## Proto-oncogene c-Jun (JUN), Gallus gallus [F1NCN0]

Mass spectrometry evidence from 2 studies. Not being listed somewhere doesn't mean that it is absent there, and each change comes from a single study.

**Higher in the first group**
• day 15 vs day 1 of chondrogenic culture [chondrogenic micromass cultures from chicken embryonic limb bud chondroprogenitor cells]: 2.9x (n=3)

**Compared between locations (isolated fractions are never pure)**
• migrasomes (collagen) vs cell body [Gallus gallus embryo cells]: 2.3x lower (n=3)
• migrasomes (trypsin) vs cell body [Gallus gallus embryo cells]: 2.6x lower (n=2)